Kidney cortex metabolites in wild-type mice on vitamin A-deficient versus control diet

Adult male C57BL/6 wild-type mice were fed either a vitamin A-deficient diet or a vitamin A-sufficient diet for 24 weeks from weaning. Polar metabolites were then extracted from kidney cortex and measured by LC-MS. Vitamin A acts mainly through retinoic acid, which controls gene expression through nuclear receptors.

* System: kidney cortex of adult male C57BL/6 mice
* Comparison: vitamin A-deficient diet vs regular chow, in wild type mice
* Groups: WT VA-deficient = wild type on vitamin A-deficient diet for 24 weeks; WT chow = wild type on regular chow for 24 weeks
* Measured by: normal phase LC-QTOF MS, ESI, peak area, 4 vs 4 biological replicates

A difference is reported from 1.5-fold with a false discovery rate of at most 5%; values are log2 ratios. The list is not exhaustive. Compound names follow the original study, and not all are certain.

Of 275 compounds compared, 5 were higher and 8 lower in “WT VA-deficient” than in “WT chow”.

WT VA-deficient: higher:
metabolite	log2 fold change	consistent replicates	q
meso-Tartaric acid or Tartaric acid	+2.5	4/4	0.001
2-Hydroxyglutaric acid	+1.4	4/4	0.009
2-Methylcitric acid	+1.3	4/4	0.01
NAD+	+1.0	4/4	0.04
Glycerophosphoethanolamine	+0.9	4/4	0.03

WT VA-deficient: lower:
name	log2 fold change	consistent replicates	q
Stachyose	-4.5	4/4	0.0007
EPA	-2.8	4/4	0.0001
N-Carbamoylaspartic acid	-2.1	4/4	0.04
Gluconic acid	-1.5	4/4	0.02
LPE 18:2	-1.2	4/4	0.02
9,10-EpOME	-1.1	4/4	0.04
9-HODE or 13-HODE or 12,13-EpOME	-1.1	4/4	0.02
Docosahexaenoic acid	-0.9	4/4	0.02

The largest drop is in stachyose, a plant oligosaccharide, which suggests that the two diets differ in ingredients and not only in vitamin A. The omega-3 fatty acids EPA and DHA and several linoleate oxidation products are also lower, which may likewise reflect the dietary fat. Tartaric acid, also a likely dietary compound, is higher on the deficient diet.